== MAP2K1 (Mitogen-activated protein kinase kinase 1), Macaca fascicularis [A0A2K5TK68] ==

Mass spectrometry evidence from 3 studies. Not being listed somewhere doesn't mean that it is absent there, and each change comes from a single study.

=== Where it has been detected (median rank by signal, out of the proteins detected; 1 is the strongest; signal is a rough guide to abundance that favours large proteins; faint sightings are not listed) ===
• cerebral cortex [rank 240 of 5300 (1 study)]
• spinal cord [rank 520 of 5200 (1 study)]
• liver [rank 3000 of 4300 (1 study)]

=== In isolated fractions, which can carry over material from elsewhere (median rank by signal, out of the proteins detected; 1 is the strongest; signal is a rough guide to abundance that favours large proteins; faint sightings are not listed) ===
• cerebral cortex, synaptosomes [rank 950 of 7900 (1 study)]